**Ttc7 – Tetratricopeptide repeat domain 7, isoform A, Drosophila melanogaster**

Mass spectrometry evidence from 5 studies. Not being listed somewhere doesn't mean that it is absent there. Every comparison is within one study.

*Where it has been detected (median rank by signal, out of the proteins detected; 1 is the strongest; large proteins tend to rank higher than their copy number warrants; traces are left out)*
* head  no. 1400 of 5100 (2 studies)
* prepupa  no. 3400 of 6900 (1 study)
* larva  no. 3100 of 5100 (2 studies, 2700 to 3500)
* testis  no. 3500 of 5700 (1 study)